## CDKN1B (Cyclin-dependent kinase inhibitor 1B) in Sus scrofa

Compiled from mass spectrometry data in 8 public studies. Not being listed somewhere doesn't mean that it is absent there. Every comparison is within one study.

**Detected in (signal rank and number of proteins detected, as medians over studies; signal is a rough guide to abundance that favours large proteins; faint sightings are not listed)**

  skeletal muscle; no. 280 of 780 (1 study)
  skeletal muscle; no. 860 of 3000 (1 study)
  endometrium; no. 2000 of 5100 (1 study)
  granulosa cells; no. 2600 of 4300 (1 study)
  lung; no. 3100 of 4600 (1 study)
  longissimus dorsi muscle; no. 3400 of 5100 (1 study)
  left atrium; no. 3500 of 5200 (1 study)
  right ventricle; no. 3500 of 5000 (1 study)

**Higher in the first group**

  born to hyperglycemic mothers vs born to normoglycemic mothers — liver of 3-day-old wild-type piglets — 1.6x (n=9)

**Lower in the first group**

  Duchenne muscular dystrophy model (DMD exon 52 deletion) vs wild type — skeletal muscle (tibialis cranialis) of 3.5-month-old pigs — 2.1x (n=3)